## C38D4.4 – HTH OST-type domain-containing protein in Caenorhabditis elegans [Q18509]

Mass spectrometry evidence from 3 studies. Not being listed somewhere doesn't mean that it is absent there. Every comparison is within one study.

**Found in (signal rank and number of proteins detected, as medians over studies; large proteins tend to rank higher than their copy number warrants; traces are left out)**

- young adult  no. 1000 of 5400 (1 study)

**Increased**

- whole adult Caenorhabditis elegans worms fed E. coli HT115 | tif-1A RNAi vs control RNAi at adult day 12 | 3.2x (n=5)

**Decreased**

- whole adult Caenorhabditis elegans worms fed E. coli HT115 | adult day 12 vs adult day 2, both control RNAi | 4.6x (n=5)

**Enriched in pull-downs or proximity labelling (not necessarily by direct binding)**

- anti-GFP pull-downs from embryos of Caenorhabditis elegans | MEG-1::GFP pull-down vs untagged N2 control | quantified only in MEG-1::GFP (n=2)